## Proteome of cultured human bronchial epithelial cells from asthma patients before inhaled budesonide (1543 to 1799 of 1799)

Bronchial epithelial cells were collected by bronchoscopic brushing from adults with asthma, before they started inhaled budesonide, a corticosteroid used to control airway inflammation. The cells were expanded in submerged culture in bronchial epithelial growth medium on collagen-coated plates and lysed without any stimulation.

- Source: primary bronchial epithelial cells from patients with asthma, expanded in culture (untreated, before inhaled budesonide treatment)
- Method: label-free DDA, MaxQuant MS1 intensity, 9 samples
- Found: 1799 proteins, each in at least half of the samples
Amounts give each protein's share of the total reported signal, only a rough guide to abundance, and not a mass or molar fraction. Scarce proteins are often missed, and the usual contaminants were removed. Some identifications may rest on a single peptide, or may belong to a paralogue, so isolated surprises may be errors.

| symbol | name | abundance (ppm) | seen in |
| --- | --- | --- | --- |
| DSTN | Destrin | 12 | 8/9 |
| LPCAT1 | Lysophosphatidylcholine acyltransferase 1 | 12 | 5/9 |
| PROSER2 | Proline and serine-rich protein 2 | 12 | 6/9 |
| NCSTN | Nicastrin | 12 | 8/9 |
| ADPRS | ADP-ribosylhydrolase ARH3 | 12 | 5/9 |
| BAG6 | Large proline-rich protein BAG6 | 12 | 8/9 |
| H1-1 | Histone H1.1 | 11 | 5/9 |
| LEMD3 | Inner nuclear membrane protein Man1 | 11 | 5/9 |
| NEMF | Ribosome quality control complex subunit NEMF | 11 | 6/9 |
| HSPA2 | Heat shock-related 70 kDa protein 2 | 11 | 7/9 |
| DHRS4L1 | Putative dehydrogenase/reductase SDR family member 4-like 1 | 11 | 5/9 |
| LNPK | Endoplasmic reticulum junction formation protein lunapark | 11 | 8/9 |
| DFFA | DNA fragmentation factor subunit alpha | 11 | 5/9 |
| CASP1/CARD16 | Caspase-1 | 11 | 8/9 |
| ERC1 | ELKS/Rab6-interacting/CAST family member 1 | 11 | 5/9 |
| NT5C2 | Cytosolic purine 5'-nucleotidase | 11 | 5/9 |
| HNRNPA3 | Heterogeneous nuclear ribonucleoprotein A3 | 11 | 6/9 |
| NOP58 | Nucleolar protein 58 | 11 | 5/9 |
| EIF3K | Eukaryotic translation initiation factor 3 subunit K | 11 | 7/9 |
| EXOSC3 | Exosome complex component RRP40 | 11 | 5/9 |
| KLC1 | Kinesin light chain 1 | 11 | 6/9 |
| ALDH3A2 | Aldehyde dehydrogenase family 3 member A2 | 11 | 5/9 |
| GBF1 | Golgi-specific brefeldin A-resistance guanine nucleotide exchange factor 1 | 11 | 5/9 |
| PDXDC1/PDXDC2P | Pyridoxal-dependent decarboxylase domain-containing protein 1 | 11 | 5/9 |
| AFG3L2 | Mitochondrial inner membrane m-AAA protease component AFG3L2 | 11 | 6/9 |
| MTA2 | Metastasis-associated protein MTA2 | 11 | 9/9 |
| CSK | Tyrosine-protein kinase CSK | 11 | 6/9 |
| ACO1 | Cytoplasmic aconitate hydratase | 11 | 6/9 |
| STUB1 | E3 ubiquitin-protein ligase CHIP | 11 | 5/9 |
| TBC1D5 | TBC1 domain family member 5 | 11 | 7/9 |
| PI4K2A | Phosphatidylinositol 4-kinase type 2-alpha | 11 | 6/9 |
| CLPB | Mitochondrial disaggregase | 11 | 6/9 |
| RBBP4/RBBP7 | Histone-binding protein RBBP4 | 11 | 6/9 |
| PSMD9 | 26S proteasome non-ATPase regulatory subunit 9 | 11 | 5/9 |
| SFXN3 | Sideroflexin-3 | 11 | 7/9 |
| ACADM | Medium-chain specific acyl-CoA dehydrogenase, mitochondrial | 10 | 7/9 |
| ANXA6 | Annexin A6 | 10 | 7/9 |
| GNPDA1 | Glucosamine-6-phosphate deaminase 1 | 10 | 7/9 |
| IARS2 | Isoleucine--tRNA ligase, mitochondrial | 10 | 5/9 |
| HTATIP2 | Protein HTATIP2 | 10 | 8/9 |
| CHP1 | Calcineurin B homologous protein 1 | 10 | 5/9 |
| NEDD1 | Protein NEDD1 | 10 | 7/9 |
| LSM12 | Protein LSM12 | 10 | 6/9 |
| LANCL1 | Glutathione S-transferase LANCL1 | 10 | 7/9 |
| GOLPH3 | Golgi phosphoprotein 3 | 10 | 6/9 |
| RAB3GAP1 | Rab3 GTPase-activating protein catalytic subunit | 10 | 6/9 |
| TBL2 | Transducin beta-like protein 2 | 9.9 | 6/9 |
| PRKAA1 | 5'-AMP-activated protein kinase catalytic subunit alpha-1 | 9.9 | 8/9 |
| STT3A | Dolichyl-diphosphooligosaccharide--protein glycosyltransferase subunit STT3A | 9.9 | 5/9 |
| OSGEP | tRNA N6-adenosine threonylcarbamoyltransferase | 9.9 | 7/9 |
| NUP107 | Nuclear pore complex protein Nup107 | 9.9 | 5/9 |
| UQCRC1 | Cytochrome b-c1 complex subunit 1, mitochondrial | 9.9 | 5/9 |
| IDH2 | Isocitrate dehydrogenase [NADP], mitochondrial | 9.8 | 6/9 |
| MCM2 | DNA replication licensing factor MCM2 | 9.8 | 6/9 |
| ITPK1 | Inositol-tetrakisphosphate 1-kinase | 9.8 | 7/9 |
| DDAH2 | Putative hydrolase DDAH2 | 9.8 | 6/9 |
| GLRX | Glutaredoxin-1 | 9.8 | 8/9 |
| CSNK1D | Casein kinase I isoform delta | 9.7 | 5/9 |
| STXBP1 | Syntaxin-binding protein 1 | 9.7 | 7/9 |
| SUMF2 | Inactive C-alpha-formylglycine-generating enzyme 2 | 9.7 | 5/9 |
| RAB34 | Ras-related protein Rab-34 | 9.7 | 5/9 |
| CCDC43 | Coiled-coil domain-containing protein 43 | 9.7 | 6/9 |
| DCTPP1 | dCTP pyrophosphatase 1 | 9.7 | 5/9 |
| NDUFA5 | NADH dehydrogenase [ubiquinone] 1 alpha subcomplex subunit 5 | 9.7 | 6/9 |
| OTUD6B | Deubiquitinase OTUD6B | 9.7 | 6/9 |
| SDC1 | Syndecan-1 | 9.7 | 6/9 |
| EHBP1 | EH domain-binding protein 1 | 9.6 | 7/9 |
| NUP35 | Nucleoporin NUP35 | 9.5 | 6/9 |
| PLEKHA1 | Pleckstrin homology domain-containing family A member 1 | 9.5 | 6/9 |
| OSBPL10 | Oxysterol-binding protein-related protein 10 | 9.5 | 5/9 |
| UBE2R2 | Ubiquitin-conjugating enzyme E2 R2 | 9.4 | 7/9 |
| PRAF2 | PRA1 family protein 2 | 9.3 | 6/9 |
| ANKRD17 | Ankyrin repeat domain-containing protein 17 | 9.3 | 7/9 |
| COPS8 | COP9 signalosome complex subunit 8 | 9.3 | 5/9 |
| MMGT1 | ER membrane protein complex subunit 5 | 9.2 | 5/9 |
| CARHSP1 | Calcium-regulated heat-stable protein 1 | 9.2 | 6/9 |
| COL14A1 | Collagen alpha-1(XIV) chain | 9.1 | 6/9 |
| UBL4A | Ubiquitin-like protein 4A | 9.1 | 5/9 |
| SEC61G | Protein transport protein Sec61 subunit gamma | 9.1 | 6/9 |
| ATL3 | Atlastin-3 | 9.1 | 6/9 |
| TIMM13 | Mitochondrial import inner membrane translocase subunit Tim13 | 9 | 6/9 |
| ENO2 | Gamma-enolase | 9 | 6/9 |
| GCLM | Glutamate--cysteine ligase regulatory subunit | 9 | 5/9 |
| DHX29 | ATP-dependent RNA helicase DHX29 | 8.9 | 5/9 |
| STXBP3 | Syntaxin-binding protein 3 | 8.9 | 7/9 |
| AAK1 | AP2-associated protein kinase 1 | 8.8 | 7/9 |
| RRS1 | Ribosome biogenesis regulatory protein homolog | 8.7 | 5/9 |
| TKFC | Triokinase/FMN cyclase | 8.7 | 5/9 |
| LMO7 | LIM domain only protein 7 | 8.7 | 6/9 |
| MX2 | Interferon-induced GTP-binding protein Mx2 | 8.7 | 5/9 |
| CTTNBP2NL | CTTNBP2 N-terminal-like protein | 8.7 | 8/9 |
| GSTK1 | Glutathione S-transferase kappa 1 | 8.6 | 5/9 |
| ATXN2 | Ataxin-2 | 8.6 | 6/9 |
| SH3BP1/BARGIN | SH3 domain-binding protein 1 | 8.6 | 6/9 |
| S100A8 | Protein S100-A8 | 8.6 | 5/9 |
| AUP1 | Lipid droplet-regulating VLDL assembly factor AUP1 | 8.5 | 7/9 |
| MYG1 | MYG1 exonuclease | 8.5 | 6/9 |
| TRMT1 | tRNA (guanine(26)-N(2))-dimethyltransferase | 8.5 | 7/9 |
| NAXE | NAD(P)H-hydrate epimerase | 8.4 | 5/9 |
| TCERG1 | Transcription elongation regulator 1 | 8.4 | 5/9 |
| PCK2 | Phosphoenolpyruvate carboxykinase [GTP], mitochondrial | 8.3 | 6/9 |
| AGO2 | Protein argonaute-2 | 8.3 | 5/9 |
| STRN4 | Striatin-4 | 8.3 | 6/9 |
| TOP2A | DNA topoisomerase 2-alpha | 8.3 | 7/9 |
| NUP50 | Nuclear pore complex protein Nup50 | 8.3 | 6/9 |
| NCK1 | SH2/SH3 adapter protein NCK1 | 8.3 | 6/9 |
| ATP2C1 | Calcium-transporting ATPase type 2C member 1 | 8.3 | 5/9 |
| SACM1L | Phosphatidylinositol-3-phosphatase SAC1 | 8.2 | 7/9 |
| GPALPP1 | GPALPP motifs-containing protein 1 | 8.2 | 7/9 |
| ATG3 | Ubiquitin-like-conjugating enzyme ATG3 | 8.2 | 6/9 |
| GLO1 | Lactoylglutathione lyase | 8.1 | 6/9 |
| SRGAP2/SRGAP2B/SRGAP2C | SLIT-ROBO Rho GTPase-activating protein 2 | 8.1 | 5/9 |
| ADD1 | Alpha-adducin | 8 | 6/9 |
| NLN | Neurolysin, mitochondrial | 8 | 6/9 |
| SUCLA2 | Succinate--CoA ligase [ADP-forming] subunit beta, mitochondrial | 8 | 5/9 |
| PAK1 | Serine/threonine-protein kinase PAK 1 | 8 | 7/9 |
| STX6 | Syntaxin-6 | 8 | 6/9 |
| DUSP3 | Dual specificity protein phosphatase 3 | 8 | 6/9 |
| DAZAP1 | DAZ-associated protein 1 | 7.9 | 5/9 |
| LAMC1 | Laminin subunit gamma-1 | 7.9 | 6/9 |
| MAGOHB | Protein mago nashi homolog 2 | 7.9 | 5/9 |
| CLUH | Clustered mitochondria protein homolog | 7.9 | 7/9 |
| PAK4 | Serine/threonine-protein kinase PAK 4 | 7.9 | 6/9 |
| NAV1 | Neuron navigator 1 | 7.8 | 5/9 |
| MAPK13 | Mitogen-activated protein kinase 13 | 7.8 | 6/9 |
| DNASE2 | Deoxyribonuclease-2-alpha | 7.8 | 7/9 |
| UBA5 | Ubiquitin-like modifier-activating enzyme 5 | 7.7 | 6/9 |
| SMC2 | Structural maintenance of chromosomes protein 2 | 7.6 | 6/9 |
| MESD | LRP chaperone MESD | 7.5 | 5/9 |
| USP10 | Ubiquitin carboxyl-terminal hydrolase 10 | 7.5 | 6/9 |
| MCM6 | DNA replication licensing factor MCM6 | 7.5 | 6/9 |
| NRBP1 | Nuclear receptor-binding protein | 7.5 | 6/9 |
| CAMK2D | Calcium/calmodulin-dependent protein kinase type II subunit delta | 7.4 | 5/9 |
| RAB9B/RAB9A | Ras-related protein Rab-9B | 7.4 | 6/9 |
| SAP18 | Histone deacetylase complex subunit SAP18 | 7.4 | 5/9 |
| SWAP70 | Switch-associated protein 70 | 7.4 | 6/9 |
| ATP6AP1 | V-type proton ATPase subunit S1 | 7.4 | 7/9 |
| MGST1 | Microsomal glutathione S-transferase 1 | 7.4 | 6/9 |
| MCAM | Cell surface glycoprotein MUC18 | 7.4 | 5/9 |
| OTUD4 | OTU domain-containing protein 4 | 7.4 | 6/9 |
| SHTN1 | Shootin-1 | 7.3 | 8/9 |
| HOOK3 | Protein Hook homolog 3 | 7.3 | 5/9 |
| NIPSNAP1 | Protein NipSnap homolog 1 | 7.2 | 7/9 |
| RUFY1 | RUN and FYVE domain-containing protein 1 | 7.2 | 5/9 |
| CNPY2 | Protein canopy homolog 2 | 7.2 | 6/9 |
| UBE2F | NEDD8-conjugating enzyme UBE2F | 7.2 | 5/9 |
| PELO | Protein pelota homolog | 7.1 | 5/9 |
| PTPA | Serine/threonine-protein phosphatase 2A activator | 7.1 | 5/9 |
| HDGFL2 | Hepatoma-derived growth factor-related protein 2 | 7.1 | 5/9 |
| NUBP2 | Cytosolic Fe-S cluster assembly factor NUBP2 | 7.1 | 5/9 |
| AKR7A2 | Aflatoxin B1 aldehyde reductase member 2 | 7 | 6/9 |
| TMEM40 | Transmembrane protein 40 | 6.9 | 5/9 |
| ERMP1 | Endoplasmic reticulum metallopeptidase 1 | 6.9 | 5/9 |
| ATP5PD | ATP synthase peripheral stalk subunit d, mitochondrial | 6.9 | 5/9 |
| DIS3 | Exosome complex exonuclease RRP44 | 6.9 | 5/9 |
| PTGFRN | Prostaglandin F2 receptor negative regulator | 6.9 | 5/9 |
| CDCP1 | CUB domain-containing protein 1 | 6.8 | 5/9 |
| TPP2 | Tripeptidyl-peptidase 2 | 6.8 | 5/9 |
| NXN | Nucleoredoxin | 6.8 | 5/9 |
| WASHC5 | WASH complex subunit 5 | 6.8 | 6/9 |
| CC2D1B | Coiled-coil and C2 domain-containing protein 1B | 6.8 | 5/9 |
| COLGALT1 | Procollagen galactosyltransferase 1 | 6.8 | 5/9 |
| PSME4 | Proteasome activator complex subunit 4 | 6.7 | 5/9 |
| SULF2 | Extracellular sulfatase Sulf-2 | 6.7 | 5/9 |
| TBCE | Tubulin-specific chaperone E | 6.7 | 6/9 |
| FAM83B | Protein FAM83B | 6.6 | 5/9 |
| PPCS | Phosphopantothenate--cysteine ligase | 6.6 | 5/9 |
| CMC1 | COX assembly mitochondrial protein homolog | 6.6 | 5/9 |
| MTHFD2 | Bifunctional methylenetetrahydrofolate dehydrogenase/cyclohydrolase, mitochondrial | 6.6 | 5/9 |
| ARHGEF5 | Rho guanine nucleotide exchange factor 5 | 6.5 | 6/9 |
| POLR2A | DNA-directed RNA polymerase II subunit RPB1 | 6.5 | 5/9 |
| TOM1 | Target of Myb1 membrane trafficking protein | 6.5 | 5/9 |
| PYCARD | Apoptosis-associated speck-like protein containing a CARD | 6.5 | 5/9 |
| PRMT1 | Protein arginine N-methyltransferase 1 | 6.5 | 5/9 |
| SRSF10/SRSF12 | Serine/arginine-rich splicing factor 10 | 6.3 | 6/9 |
| CYP2S1 | Cytochrome P450 2S1 | 6.3 | 5/9 |
| QTRT1 | Queuine tRNA-ribosyltransferase catalytic subunit 1 | 6.3 | 5/9 |
| PTK7 | Inactive tyrosine-protein kinase 7 | 6.3 | 6/9 |
| PAFAH1B1 | Platelet-activating factor acetylhydrolase IB subunit beta | 6.3 | 5/9 |
| FAM83G | Protein FAM83G | 6.3 | 5/9 |
| ATP13A1 | Endoplasmic reticulum transmembrane helix translocase | 6.2 | 6/9 |
| TPD52L1 | Tumor protein D53 | 6.2 | 5/9 |
| EXOC6B | Exocyst complex component 6B | 6.2 | 5/9 |
| PLOD1 | Procollagen-lysine,2-oxoglutarate 5-dioxygenase 1 | 6.1 | 6/9 |
| KLC3 | Kinesin light chain 3 | 6 | 5/9 |
| DIABLO | Diablo IAP-binding mitochondrial protein | 6 | 5/9 |
| GTF2I | General transcription factor II-I | 6 | 5/9 |
| TRAFD1 | TRAF-type zinc finger domain-containing protein 1 | 6 | 5/9 |
| FAF1 | FAS-associated factor 1 | 6 | 6/9 |
| SRSF11 | Serine/arginine-rich splicing factor 11 | 5.9 | 5/9 |
| TAP1 | Antigen peptide transporter 1 | 5.9 | 5/9 |
| ESRP1 | Epithelial splicing regulatory protein 1 | 5.8 | 5/9 |
| MGAT1 | Alpha-1,3-mannosyl-glycoprotein 2-beta-N-acetylglucosaminyltransferase | 5.8 | 5/9 |
| CD2BP2 | CD2 antigen cytoplasmic tail-binding protein 2 | 5.7 | 5/9 |
| MTCH2 | Mitochondrial carrier homolog 2 | 5.7 | 5/9 |
| TTC4 | Tetratricopeptide repeat protein 4 | 5.5 | 6/9 |
| GLRX3 | Glutaredoxin-3 | 5.5 | 5/9 |
| NDUFS3 | NADH dehydrogenase [ubiquinone] iron-sulfur protein 3, mitochondrial | 5.5 | 5/9 |
| ZNF638 | Zinc finger protein 638 | 5.4 | 5/9 |
| TM9SF3 | Transmembrane 9 superfamily member 3 | 5.3 | 5/9 |
| GCDH | Glutaryl-CoA dehydrogenase, mitochondrial | 5.3 | 6/9 |
| NHLRC2 | NHL repeat-containing protein 2 | 5.3 | 6/9 |
| CLASP1 | CLIP-associating protein 1 | 5.3 | 5/9 |
| MCM7 | DNA replication licensing factor MCM7 | 5.3 | 5/9 |
| POP1 | Ribonucleases P/MRP protein subunit POP1 | 5.2 | 5/9 |
| PTPN12 | Tyrosine-protein phosphatase non-receptor type 12 | 5.2 | 5/9 |
| MCM5 | DNA replication licensing factor MCM5 | 5.2 | 6/9 |
| RTCA | RNA 3'-terminal phosphate cyclase | 5.1 | 6/9 |
| BAD | Bcl2-associated agonist of cell death | 5 | 5/9 |
| ATP6V1F | V-type proton ATPase subunit F | 5 | 5/9 |
| CDC73 | Parafibromin | 5 | 5/9 |
| DNAJC19 | Mitochondrial import inner membrane translocase subunit TIM14 | 5 | 6/9 |
| CORO7 | Coronin-7 | 4.9 | 5/9 |
| THUMPD3 | tRNA (guanine(6)-N(2))-methyltransferase THUMP3 | 4.9 | 5/9 |
| ERAP2 | Endoplasmic reticulum aminopeptidase 2 | 4.9 | 5/9 |
| AIP | AH receptor-interacting protein | 4.8 | 6/9 |
| LYAR | Cell growth-regulating nucleolar protein | 4.6 | 5/9 |
| CSPG4 | Chondroitin sulfate proteoglycan 4 | 4.5 | 5/9 |
| GRIPAP1 | GRIP1-associated protein 1 | 4.5 | 5/9 |
| ANKZF1 | tRNA endonuclease ANKZF1 | 4.5 | 5/9 |
| HSD17B8 | (3R)-3-hydroxyacyl-CoA dehydrogenase | 4.5 | 5/9 |
| COPS7A | COP9 signalosome complex subunit 7a | 4.4 | 5/9 |
| PSMF1 | Proteasome inhibitor PI31 subunit | 4.4 | 5/9 |
| CPSF1 | Cleavage and polyadenylation specificity factor subunit 1 | 4.4 | 6/9 |
| TOP2B | DNA topoisomerase 2-beta | 4.3 | 5/9 |
| TBC1D10A | TBC1 domain family member 10A | 4.2 | 6/9 |
| SRPK1 | SRSF protein kinase 1 | 4.1 | 5/9 |
| PPT1 | Palmitoyl-protein thioesterase 1 | 4.1 | 6/9 |
| GTPBP4 | GTP-binding protein 4 | 4 | 5/9 |
| OGFR | Opioid growth factor receptor | 4 | 5/9 |
| VPS11 | Vacuolar protein sorting-associated protein 11 homolog | 4 | 5/9 |
| RETREG3 | Reticulophagy regulator 3 | 3.9 | 5/9 |
| CTSC | Dipeptidyl peptidase 1 | 3.9 | 6/9 |
| DCXR | L-xylulose reductase | 3.8 | 5/9 |
| OSBP | Oxysterol-binding protein 1 | 3.7 | 5/9 |
| ABRAXAS2 | BRISC complex subunit Abraxas 2 | 3.7 | 5/9 |
| C12orf57 | Protein C10 | 3.7 | 5/9 |
| SAMD9 | Sterile alpha motif domain-containing protein 9 | 3.6 | 5/9 |
| TBC1D10B | TBC1 domain family member 10B | 3.6 | 5/9 |
| MX1 | Interferon-induced GTP-binding protein Mx1 | 3.6 | 5/9 |
| CD109 | CD109 antigen | 3.6 | 5/9 |
| CRABP2 | Cellular retinoic acid-binding protein 2 | 3.6 | 5/9 |
| UTP18 | U3 small nucleolar RNA-associated protein 18 homolog | 3.6 | 5/9 |
| SLC12A2 | Solute carrier family 12 member 2 | 3.5 | 6/9 |
| PSPH | Phosphoserine phosphatase | 3.4 | 5/9 |
| POLD2 | DNA polymerase delta subunit 2 | 3.2 | 5/9 |
| CCDC22 | Coiled-coil domain-containing protein 22 | 3 | 5/9 |
| PHLDB1 | Pleckstrin homology-like domain family B member 1 | 3 | 5/9 |
| PRPF31 | U4/U6 small nuclear ribonucleoprotein Prp31 | 3 | 5/9 |
| PLEK2 | Pleckstrin-2 | 3 | 5/9 |
| ANP32E | Acidic leucine-rich nuclear phosphoprotein 32 family member E | 2.9 | 5/9 |
| EIF4A2 | Eukaryotic initiation factor 4A-II | 2.8 | 5/9 |
| TRAPPC3 | Trafficking protein particle complex subunit 3 | 2.7 | 5/9 |
| VWA8 | von Willebrand factor A domain-containing protein 8 | 2.7 | 5/9 |
| LARP4 | La-related protein 4 | 2.5 | 5/9 |
| SMU1 | WD40 repeat-containing protein SMU1 | 2.2 | 5/9 |
| EIF2AK2 | Interferon-induced, double-stranded RNA-activated protein kinase | 1.8 | 5/9 |